pcyt-2.2 – ethanolamine-phosphate cytidylyltransferase, Caenorhabditis elegans

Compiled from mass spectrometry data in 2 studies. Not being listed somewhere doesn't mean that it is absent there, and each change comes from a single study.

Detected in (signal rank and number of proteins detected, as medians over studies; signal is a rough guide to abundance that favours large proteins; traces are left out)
whole animal; no. 2500 of 6000 (1 study)
whole organism; no. 2800 of 5300 (1 study)

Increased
ufd-3 mutant vs wild type — whole Caenorhabditis elegans worms — 1.6× (n=3)